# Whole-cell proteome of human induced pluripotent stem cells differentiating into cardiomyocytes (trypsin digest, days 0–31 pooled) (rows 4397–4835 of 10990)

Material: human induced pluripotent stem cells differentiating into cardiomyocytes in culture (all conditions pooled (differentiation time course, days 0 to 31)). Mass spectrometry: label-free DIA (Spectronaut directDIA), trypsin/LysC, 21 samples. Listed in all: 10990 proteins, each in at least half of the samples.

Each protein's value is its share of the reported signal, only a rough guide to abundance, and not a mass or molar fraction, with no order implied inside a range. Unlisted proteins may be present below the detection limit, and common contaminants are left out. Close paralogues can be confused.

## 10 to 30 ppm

| gene name | protein |
| --- | --- |
| AAK1 | AP2-associated protein kinase 1 |
| ABCD1 | ATP-binding cassette sub-family D member 1 |
| ABHD5 | 1-acylglycerol-3-phosphate O-acyltransferase ABHD5 |
| ACYP1 | Acylphosphatase-1 |
| ADA | Adenosine deaminase |
| ADAMTS19 | A disintegrin and metalloproteinase with thrombospondin motifs 19 |
| ADNP2 | Activity-dependent neuroprotector homeobox protein 2 |
| ADO | 2-aminoethanethiol dioxygenase |
| AEBP1 | Adipocyte enhancer-binding protein 1 |
| AGPAT2 | 1-acyl-sn-glycerol-3-phosphate acyltransferase beta |
| AGPAT4 | 1-acyl-sn-glycerol-3-phosphate acyltransferase delta |
| AHNAK2 | Protein AHNAK2 |
| AKT1 | non-specific serine/threonine protein kinase |
| ALDH1A3 | Retinaldehyde dehydrogenase 3 |
| ALDH1L2 | Mitochondrial 10-formyltetrahydrofolate dehydrogenase |
| AMFR | E3 ubiquitin-protein ligase AMFR |
| ANAPC16 | Anaphase-promoting complex subunit 16 |
| ANOS1 | Anosmin-1 |
| AP3M2 | Adaptor related protein complex 3 subunit mu 2 |
| APBB2 | Amyloid beta precursor protein binding family B member 2 |
| ARG2 | Arginase-2, mitochondrial |
| ARHGAP12 | Rho GTPase-activating protein 12 |
| ATG13 | Autophagy-related protein 13 |
| ATG3 | Ubiquitin-like-conjugating enzyme ATG3 |
| ATG7 | Ubiquitin-like modifier-activating enzyme ATG7 |
| ATP1A2 | Sodium/potassium-transporting ATPase subunit alpha-2 |
| ATP1B2 | Sodium/potassium-transporting ATPase subunit beta-2 |
| ATRN | Attractin |
| AURKA | Aurora kinase A |
| AURKAIP1 | Small ribosomal subunit protein mS38 |
| AVEN | Cell death regulator Aven |
| B3GALT6 | Beta-1,3-galactosyltransferase 6 |
| B4GALT1 | Beta-1,4-galactosyltransferase 1 |
| B4GALT4 | Beta-1,4-galactosyltransferase 4 |
| B4GALT7 | Beta-1,4-galactosyltransferase 7 |
| B4GAT1 | Beta-1,4-glucuronyltransferase 1 |
| BAG3 | BAG family molecular chaperone regulator 3 |
| BAG5 | BAG family molecular chaperone regulator 5 |
| BAK1 | Bcl-2 homologous antagonist/killer |
| BET1 | BET1 homolog |
| BLTP3A | Bridge-like lipid transfer protein family member 3A |
| BMPER | BMP-binding endothelial regulator protein |
| BRI3BP | BRI3 binding protein |
| BROX | BRO1 domain-containing protein BROX |
| BTBD1 | BTB/POZ domain-containing protein 1 |
| C18orf21 | UPF0711 protein C18orf21 |
| C1orf198 | Uncharacterized protein C1orf198 |
| C20orf204 | Uncharacterized protein C20orf204 |
| C2CD5 | C2 domain-containing protein 5 |
| C2orf49 | Ashwin |
| C5orf22 | UPF0489 protein C5orf22 |
| C6orf120 | UPF0669 protein C6orf120 |
| C9orf78 | Splicing factor C9orf78 |
| CAMSAP3 | Calmodulin-regulated spectrin-associated protein 3 |
| CANT1 | Soluble calcium-activated nucleotidase 1 |
| CASKIN2 | Caskin-2 |
| CBLB | E3 ubiquitin-protein ligase CBL-B |
| CBX8 | Chromobox protein homolog 8 |
| CC2D1A | Coiled-coil and C2 domain-containing protein 1A |
| CCDC50 | Coiled-coil domain-containing protein 50 |
| CCDC71L | Coiled-coil domain-containing protein 71L |
| CCDC85C | Coiled-coil domain-containing protein 85C |
| CCZ1B/CCZ1 | Vacuolar fusion protein CCZ1 homolog B |
| CDC123 | Translation initiation factor eIF2 assembly protein |
| CDC20 | Cell division cycle protein 20 homolog |
| CDC27 | Cell division cycle protein 27 homolog |
| CDK16 | Cyclin-dependent kinase 16 |
| CDK2AP1 | Cyclin-dependent kinase 2-associated protein 1 |
| CDK5RAP1 | Mitochondrial tRNA methylthiotransferase CDK5RAP1 |
| CENPE | Centromere-associated protein E |
| CERS1 | Ceramide synthase 1 |
| CFC1 | Cryptic protein |
| CHCHD10 | Coiled-coil-helix-coiled-coil-helix domain-containing protein 10, mitochondrial |
| CHD3 | Chromodomain helicase DNA binding protein 3 |
| CHST14 | Carbohydrate sulfotransferase 14 |
| CHSY1 | Chondroitin sulfate synthase 1 |
| CKAP2 | Cytoskeleton-associated protein 2 |
| CLP1 | Polyribonucleotide 5'-hydroxyl-kinase Clp1 |
| CNOT6L | CCR4-NOT transcription complex subunit 6-like |
| CNTNAP1 | Contactin-associated protein 1 |
| COG5 | Conserved oligomeric Golgi complex subunit 5 |
| COG7 | Conserved oligomeric Golgi complex subunit 7 |
| COG8 | Conserved oligomeric Golgi complex subunit 8 |
| COL16A1 | Collagen alpha-1(XVI) chain |
| COL6A6 | Collagen alpha-6(VI) chain |
| COMMD6 | COMM domain-containing protein 6 |
| COX6A1 | Cytochrome c oxidase subunit 6A1, mitochondrial |
| CPZ | Carboxypeptidase Z |
| CRACD | Capping protein-inhibiting regulator of actin dynamics |
| CRB2 | Protein crumbs homolog 2 |
| CRELD2 | Protein disulfide isomerase CRELD2 |
| CSNK1G1 | non-specific serine/threonine protein kinase |
| CUTC | Copper homeostasis protein cutC homolog |
| CUX1 | Homeobox protein cut-like 1 |
| CYP20A1 | Cytochrome P450 20A1 |
| D2HGDH | D-2-hydroxyglutarate dehydrogenase, mitochondrial |
| DCAF11 | DDB1- and CUL4-associated factor 11 |
| DCUN1D1 | DCN1-like protein 1 |
| DENND4C | DENN domain-containing protein 4C |
| DGKQ | Diacylglycerol kinase theta |
| DHRS1 | Dehydrogenase/reductase SDR family member 1 |
| DHX35 | Probable ATP-dependent RNA helicase DHX35 |
| DLGAP4 | Disks large-associated protein 4 |
| DNAJB4 | DnaJ homolog subfamily B member 4 |
| DNAJC21 | DnaJ homolog subfamily C member 21 |
| DRG2 | Developmentally-regulated GTP-binding protein 2 |
| DSCC1 | Sister chromatid cohesion protein DCC1 |
| DUSP3 | Dual specificity protein phosphatase 3 |
| ECT2 | Protein ECT2 |
| EFNB3 | Ephrin-B3 |
| EFR3A | Protein EFR3 homolog A |
| EGLN1 | Egl nine homolog 1 |
| ELF2 | ETS-related transcription factor Elf-2 |
| ELOVL1 | Very long chain fatty acid elongase 1 |
| EPHB2 | Ephrin type-B receptor 2 |
| EPM2AIP1 | EPM2A-interacting protein 1 |
| ERAL1 | GTPase Era, mitochondrial |
| ERCC3 | General transcription and DNA repair factor IIH helicase/translocase subunit XPB |
| ERGIC2 | Endoplasmic reticulum-Golgi intermediate compartment protein 2 |
| ESS2 | Splicing factor ESS-2 homolog |
| ETFDH | Electron transfer flavoprotein-ubiquinone oxidoreductase, mitochondrial |
| EXOC1 | Exocyst complex component 1 |
| EXT2 | Exostosin-2 |
| EXTL3 | Exostosin-like 3 |
| F8A1 | 40-kDa huntingtin-associated protein |
| FAM234A | Protein FAM234A |
| FAM91A1 | Protein FAM91A1 |
| FARP2 | FERM, ARHGEF and pleckstrin domain-containing protein 2 |
| FASTKD1 | FAST kinase domain-containing protein 1, mitochondrial |
| FAT1 | Protocadherin Fat 1 |
| FBXO22 | F-box only protein 22 |
| FBXO38 | F-box only protein 38 |
| FBXO7 | F-box only protein 7 |
| FKBP14 | Peptidyl-prolyl cis-trans isomerase FKBP14 |
| FLYWCH1 | FLYWCH-type zinc finger-containing protein 1 |
| FMNL2 | Formin like 2 |
| FOXK2 | Forkhead box protein K2 |
| FOXP1 | Forkhead box protein P1 |
| FUNDC2 | FUN14 domain-containing protein 2 |
| FUT11 | GDP-fucose protein O-fucosyltransferase 4 |
| FXR1 | RNA-binding protein FXR1 |
| GALNT12 | Polypeptide N-acetylgalactosaminyltransferase 12 |
| GCLM | Glutamate--cysteine ligase regulatory subunit |
| GID8 | Glucose-induced degradation protein 8 homolog |
| GINS3 | DNA replication complex GINS protein PSF3 |
| GIT1 | ARF GTPase-activating protein GIT1 |
| GNAO1 | Guanine nucleotide-binding protein G(o) subunit alpha |
| GOLPH3L | Golgi phosphoprotein 3-like |
| GOLT1B | Vesicle transport protein GOT1B |
| GPM6B | Neuronal membrane glycoprotein M6-b |
| GPR107 | Protein GPR107 |
| GPR89A/GPR89B | Golgi pH regulator A |
| GPRC5B | G-protein coupled receptor family C group 5 member B |
| GRIPAP1 | GRIP1-associated protein 1 |
| GRK6 | G protein-coupled receptor kinase 6 |
| GSK3A | Glycogen synthase kinase-3 alpha |
| GSTT1 | Glutathione S-transferase theta-1 |
| GTPBP3 | 5-taurinomethyluridine-[tRNA] synthase subunit GTPB3, mitochondrial |
| GUF1 | Translation factor GUF1, mitochondrial |
| GUK1 | Guanylate kinase |
| HDAC7 | Histone deacetylase 7 |
| HECTD1 | E3 ubiquitin-protein ligase HECTD1 |
| HERC4 | Probable E3 ubiquitin-protein ligase HERC4 |
| HIC2 | Hypermethylated in cancer 2 protein |
| HINT3 | Adenosine 5'-monophosphoramidase HINT3 |
| HS1BP3 | HCLS1-binding protein 3 |
| IFT74 | Intraflagellar transport protein 74 homolog |
| IMPACT | Protein IMPACT |
| IMPDH1 | Inosine-5'-monophosphate dehydrogenase 1 |
| INTS12 | Integrator complex subunit 12 |
| INTS8 | Integrator complex subunit 8 |
| ISCA1 | Iron-sulfur cluster assembly 1 homolog, mitochondrial |
| ITGA3 | Integrin alpha-3 |
| ITPR1 | Inositol 1,4,5-trisphosphate-gated calcium channel ITPR1 |
| JAGN1 | Protein jagunal homolog 1 |
| JARID2 | Protein Jumonji |
| KANK2 | KN motif and ankyrin repeat domain-containing protein 2 |
| KCMF1 | E3 ubiquitin-protein ligase KCMF1 |
| KIRREL1 | Kin of IRRE-like protein 1 |
| LACTB | Serine beta-lactamase-like protein LACTB, mitochondrial |
| LAD1 | Ladinin-1 |
| LAGE3 | EKC/KEOPS complex subunit LAGE3 |
| LETMD1 | LETM1 domain-containing protein 1 |
| LHPP | Phospholysine phosphohistidine inorganic pyrophosphate phosphatase |
| LIAS | Lipoyl synthase, mitochondrial |
| LIPT2 | Octanoyl-[acyl-carrier-protein]:protein N-octanoyltransferase LIPT2, mitochondrial |
| LRCH4 | Leucine-rich repeat and calponin homology domain-containing protein 4 |
| LRRC41 | Leucine-rich repeat-containing protein 41 |
| LRRC8A | Volume-regulated anion channel subunit LRRC8A |
| LRRFIP2 | Leucine-rich repeat flightless-interacting protein 2 |
| MALSU1 | Mitochondrial assembly of ribosomal large subunit protein 1 |
| MAP2 | Microtubule-associated protein |
| MAP2K7 | Dual specificity mitogen-activated protein kinase kinase 7 |
| MAP7 | Ensconsin |
| MAPKAPK3 | MAP kinase-activated protein kinase 3 |
| MARS2 | Methionine--tRNA ligase, mitochondrial |
| MBLAC2 | Acyl-coenzyme A thioesterase MBLAC2 |
| MED12 | Mediator of RNA polymerase II transcription subunit 12 |
| MED16 | Mediator of RNA polymerase II transcription subunit 16 |
| MEMO1 | Protein MEMO1 |
| METTL13 | eEF1A lysine and N-terminal methyltransferase |
| METTL9 | Protein-L-histidine N-pros-methyltransferase |
| MICAL2 | [F-actin]-monooxygenase MICAL2 |
| MID1 | E3 ubiquitin-protein ligase Midline-1 |
| MIER1 | Mesoderm induction early response protein 1 |
| MORC3 | MORC family CW-type zinc finger protein 3 |
| MOSPD2 | Motile sperm domain-containing protein 2 |
| MRS2 | Magnesium transporter MRS2 homolog, mitochondrial |
| MSH3 | DNA mismatch repair protein Msh3 |
| MSTRG.13916.6_17 |  |
| MSTRG.23153.2_3 |  |
| MSTRG.23577.1_3 |  |
| MSTRG.2423.1_1 |  |
| MTR | Methionine synthase |
| MYH3 | Myosin-3 |
| MYSM1 | Deubiquitinase MYSM1 |
| MZT2B | Mitotic-spindle organizing protein 2B |
| N4BP2L2 | NEDD4-binding protein 2-like 2 |
| NAA38 | N-alpha-acetyltransferase 38, NatC auxiliary subunit |
| NAPRT | Nicotinate phosphoribosyltransferase |
| NCALD | Neurocalcin-delta |
| NCAPG2 | Condensin-2 complex subunit G2 |
| NCOR2 | Nuclear receptor corepressor 2 |
| NDC80 | Kinetochore protein NDC80 homolog |
| NDRG1 | Protein NDRG1 |
| NDUFC1 | NADH dehydrogenase [ubiquinone] 1 subunit C1, mitochondrial |
| NEBL | Nebulette |
| NECAP2 | Adaptin ear-binding coat-associated protein 2 |
| NGEF | Ephexin-1 |
| NIP7 | 60S ribosome subunit biogenesis protein NIP7 homolog |
| NKAP | NF-kappa-B-activating protein |
| NSD3 | Histone-lysine N-methyltransferase NSD3 |
| NSL1 | Kinetochore-associated protein NSL1 homolog |
| NT5C2 | Cytosolic purine 5'-nucleotidase |
| NUDT12 | NAD-capped RNA hydrolase NUDT12 |
| OBI1 | ORC ubiquitin ligase 1 |
| OGDHL | 2-oxoglutarate dehydrogenase-like, mitochondrial |
| OGFOD1 | Prolyl 3-hydroxylase OGFOD1 |
| OMA1 | Metalloendopeptidase OMA1, mitochondrial |
| OPA3 | Optic atrophy 3 protein |
| OPLAH | 5-oxoprolinase |
| ORC5 | Origin recognition complex subunit 5 |
| OTUD6B | Deubiquitinase OTUD6B |
| OVCA2 | Esterase OVCA2 |
| PALD1 | Paladin |
| PANK4 | 4'-phosphopantetheine phosphatase |
| PATL1 | Protein PAT1 homolog 1 |
| PBX3 | Pre-B-cell leukemia transcription factor 3 |
| PCDH11X | Protocadherin-11 X-linked |
| PCGF2 | Polycomb group RING finger protein 2 |
| PDE6D | Retinal rod rhodopsin-sensitive cGMP 3',5'-cyclic phosphodiesterase subunit delta |
| PDXP | Chronophin |
| PET100 | Protein PET100 homolog, mitochondrial |
| PEX16 | Peroxisomal membrane protein PEX16 |
| PEX3 | Peroxisomal biogenesis factor 3 |
| PHACTR4 | Phosphatase and actin regulator 4 |
| PHC1 | Polyhomeotic-like protein 1 |
| PIAS4 | E3 SUMO-protein ligase PIAS4 |
| PISD | Phosphatidylserine decarboxylase proenzyme, mitochondrial |
| PKN1 | Serine/threonine-protein kinase N1 |
| PLCD1 | 1-phosphatidylinositol 4,5-bisphosphate phosphodiesterase delta-1 |
| PLD2 | Phospholipase D2 |
| PLEKHG3 | Pleckstrin homology and RhoGEF domain containing G3 |
| PLTP | Phospholipid transfer protein |
| PMF1 | Polyamine-modulated factor 1 |
| PMS1 | PMS1 protein homolog 1 |
| PNMA2 | Paraneoplastic antigen Ma2 |
| PNPLA4 | Patatin-like phospholipase domain-containing protein 4 |
| POLR3B | DNA-directed RNA polymerase III subunit RPC2 |
| POLR3C | DNA-directed RNA polymerase III subunit RPC3 |
| POMGNT2 | Protein O-linked-mannose beta-1,4-N-acetylglucosaminyltransferase 2 |
| POMK | Protein O-mannose kinase |
| POMP | Proteasome maturation protein |
| POP4 | Ribonuclease P protein subunit p29 |
| PPP1R12C | Protein phosphatase 1 regulatory subunit 12C |
| PPP1R13L | RelA-associated inhibitor |
| PPP1R9A | Neurabin-1 |
| PPP1R9B | Neurabin-2 |
| PPP6C | Serine/threonine-protein phosphatase 6 catalytic subunit |
| PRC1 | Protein regulator of cytokinesis 1 |
| PREPL | Prolyl endopeptidase-like |
| PRIM2 | DNA primase large subunit |
| PRKACA | cAMP-dependent protein kinase catalytic subunit alpha |
| PRKAG1 | 5'-AMP-activated protein kinase subunit gamma-1 |
| PRKD1 | Serine/threonine-protein kinase D1 |
| PRKD2 | Serine/threonine-protein kinase D2 |
| PRKRIP1 | PRKR-interacting protein 1 |
| PRPSAP1 | Phosphoribosyl pyrophosphate synthase-associated protein 1 |
| PRR16 | Protein Largen |
| PTDSS1 | Phosphatidylserine synthase 1 |
| PTPRA | Receptor-type tyrosine-protein phosphatase alpha |
| PTRH1 | Peptidyl-tRNA hydrolase |
| PUDP | Pseudouridine-5'-phosphatase |
| QSOX2 | Sulfhydryl oxidase 2 |
| RAB3GAP1 | Rab3 GTPase-activating protein catalytic subunit |
| RALGAPB | Ral GTPase-activating protein subunit beta |
| RANBP6 | Ran-binding protein 6 |
| RARS2 | Probable arginine--tRNA ligase, mitochondrial |
| RB1 | Retinoblastoma-associated protein |
| RBMS2 | RNA-binding motif, single-stranded-interacting protein 2 |
| RBX1 | E3 ubiquitin-protein ligase RBX1 |
| RCE1 | CAAX prenyl protease 2 |
| RELA | Transcription factor p65 |
| RETREG2 | Reticulophagy regulator 2 |
| RIMOC1 | RAB7A-interacting MON1-CCZ1 complex subunit 1 |
| RLF | Zinc finger protein Rlf |
| RNF138 | E3 ubiquitin-protein ligase RNF138 |
| RNF181 | E3 ubiquitin-protein ligase RNF181 |
| RNF214 | RING finger protein 214 |
| RNGTT | mRNA-capping enzyme |
| ROBO1 | Roundabout homolog 1 |
| RPS6KB1 | Ribosomal protein S6 kinase beta-1 |
| RPUSD2 | Pseudouridylate synthase RPUSD2 |
| RRP36 | Ribosomal RNA processing protein 36 homolog |
| RTN4IP1 | NAD(P)H oxidoreductase RTN4IP1, mitochondrial |
| SAMD4B | Protein Smaug homolog 2 |
| SBNO1 | Protein strawberry notch homolog 1 |
| SCAMP4 | Secretory carrier-associated membrane protein 4 |
| SCLY | Selenocysteine lyase |
| SCML2 | Sex comb on midleg-like protein 2 |
| SCO2 | Protein SCO2 homolog, mitochondrial |
| SCRN2 | Secernin-2 |
| SDC2 | Syndecan-2 |
| SEMA4C | Semaphorin-4C |
| SEPTIN8 | Septin-8 |
| SFXN4 | Sideroflexin-4 |
| SHC1 | SHC-transforming protein 1 |
| SIGIRR | Single Ig IL-1-related receptor |
| SIX4 | Homeobox protein SIX4 |
| SLC25A21 | Mitochondrial 2-oxodicarboxylate carrier |
| SLC27A1 | Long-chain fatty acid transport protein 1 |
| SLC27A2 | Long-chain fatty acid transport protein 2 |
| SLC33A1 | Acetyl-coenzyme A transporter 1 |
| SLC35F6 | Solute carrier family 35 member F6 |
| SLC39A6 | Zinc transporter ZIP6 |
| SNAPC1 | snRNA-activating protein complex subunit 1 |
| SNX4 | Sorting nexin-4 |
| SP1 | Transcription factor Sp1 |
| SPEN | Msx2-interacting protein |
| SPINT2 | Kunitz-type protease inhibitor 2 |
| SPTY2D1 | Protein SPT2 homolog |
| SRCAP | Helicase SRCAP |
| SRGAP2 | SLIT-ROBO Rho GTPase-activating protein 2 |
| STAMBP | STAM-binding protein |
| STAT2 | Signal transducer and activator of transcription 2 |
| STRA6 | Receptor for retinol uptake STRA6 |
| STX17 | Syntaxin-17 |
| SURF6 | Surfeit locus protein 6 |
| SYNGR1 | Synaptogyrin-1 |
| SYVN1 | E3 ubiquitin-protein ligase synoviolin |
| TACC3 | Transforming acidic coiled-coil containing protein 3 |
| TAF1 | Transcription initiation factor TFIID subunit 1 |
| TAF2 | Transcription initiation factor TFIID subunit 2 |
| TAF4 | Transcription initiation factor TFIID subunit 4 |
| TAF4B | Transcription initiation factor TFIID subunit 4B |
| TAF6L | TAF6-like RNA polymerase II p300/CBP-associated factor-associated factor 65 kDa subunit 6L |
| TAF7 | Transcription initiation factor TFIID subunit 7 |
| TAF8 | Transcription initiation factor TFIID subunit 8 |
| TAF9B | Transcription initiation factor TFIID subunit 9B |
| TAOK2 | Serine/threonine-protein kinase TAO2 |
| TAPBP | Tapasin |
| TARBP2 | RISC-loading complex subunit TARBP2 |
| TASOR | Protein TASOR |
| TBC1D10B | TBC1 domain family member 10B |
| TBC1D23 | TBC1 domain family member 23 |
| TBPL1 | TATA box-binding protein-like 1 |
| TCF12 | Transcription factor 12 |
| TFB2M | Dimethyladenosine transferase 2, mitochondrial |
| TGFB2 | Transforming growth factor beta-2 proprotein |
| TGM2 | Protein-glutamine gamma-glutamyltransferase 2 |
| TGOLN2 | Trans-Golgi network integral membrane protein 2 |
| THTPA | Thiamine-triphosphatase |
| TIMELESS | Protein timeless homolog |
| TIMM22 | Mitochondrial import inner membrane translocase subunit Tim22 |
| TLE5 | TLE family member 5 |
| TMA7B/TMA7 | Translation machinery-associated protein 7B |
| TMEM131 | Transmembrane protein 131 |
| TMEM14C | Transmembrane protein 14C |
| TMEM160 | Transmembrane protein 160 |
| TMEM167A | Protein kish-A |
| TMEM177 | Transmembrane protein 177 |
| TNS3 | Tensin-1 |
| TOR1B | Torsin-1B |
| TPMT | Thiopurine S-methyltransferase |
| TRAF2 | TNF receptor-associated factor 2 |
| TRAM1 | Translocating chain-associated membrane protein 1 |
| TRAPPC5 | Trafficking protein particle complex subunit 5 |
| TRAPPC6B | Trafficking protein particle complex subunit 6B |
| TRAPPC8 | Trafficking protein particle complex subunit 8 |
| TRIP13 | Pachytene checkpoint protein 2 homolog |
| TRIP4 | Activating signal cointegrator 1 |
| TRIQK | Triple QxxK/R motif-containing protein |
| TSPAN9 | Tetraspanin-9 |
| TTC17 | Tetratricopeptide repeat protein 17 |
| TTC27 | Tetratricopeptide repeat protein 27 |
| TTC28 | Tetratricopeptide repeat protein 28 |
| TTC38 | Tetratricopeptide repeat protein 38 |
| TUSC3 | Dolichyl-diphosphooligosaccharide--protein glycosyltransferase subunit TUSC3 |
| TWF1 | Twinfilin-1 |
| UAP1L1 | UDP-N-acetylhexosamine pyrophosphorylase-like protein 1 |
| UBE2Q2 | Ubiquitin-conjugating enzyme E2 Q2 |
| UBE2R2 | Ubiquitin-conjugating enzyme E2 R2 |
| UNC119 | Protein unc-119 homolog A |
| UQCC1 | Ubiquinol-cytochrome c reductase complex assembly factor 1 |
| UQCC3 | Ubiquinol-cytochrome-c reductase complex assembly factor 3 |
| USF1 | Upstream stimulatory factor 1 |
| USP36 | Ubiquitin carboxyl-terminal hydrolase 36 |
| USP47 | Ubiquitin carboxyl-terminal hydrolase 47 |
| UTP23 | rRNA-processing protein UTP23 homolog |
| UTP25 | U3 small nucleolar RNA-associated protein 25 homolog |
| UTY | Histone demethylase UTY |
| VEZT | Vezatin |
| VMA22 | Vacuolar ATPase assembly protein VMA22 |
| VPS51 | Vacuolar protein sorting-associated protein 51 homolog |
| WARS2 | Tryptophan--tRNA ligase, mitochondrial |
| WASHC4 | WASH complex subunit 4 |
| WDR26 | WD repeat-containing protein 26 |
| WDR48 | WD repeat-containing protein 48 |
| WDR89 | WD repeat-containing protein 89 |
| WNT5A | Protein Wnt-5a |
| XPA | DNA repair protein complementing XP-A cells |
| XPR1 | Solute carrier family 53 member 1 |
| XRN1 | 5'-3' exoribonuclease 1 |
| YEATS2 | YEATS domain-containing protein 2 |
| YEATS4 | YEATS domain-containing protein 4 |
| YJU2 | Splicing factor YJU2 |
| YTHDC2 | 3'-5' RNA helicase YTHDC2 |
| ZBTB40 | Zinc finger and BTB domain-containing protein 40 |
| ZCCHC17 | Zinc finger CCHC domain-containing protein 17 |
| ZFYVE21 | Zinc finger FYVE domain-containing protein 21 |
| ZHX2 | Zinc fingers and homeoboxes protein 2 |
| ZMAT2 | Zinc finger matrin-type protein 2 |
| ZNF217 | Zinc finger protein 217 |
| ZNF318 | Zinc finger protein 318 |
| ZNF609 | Zinc finger protein 609 |
| ZNF770 | Zinc finger protein 770 |
| ZNF8 | Zinc finger protein 8 |
| ZNF830 | Zinc finger protein 830 |
| ZYG11B | Protein zyg-11 homolog B |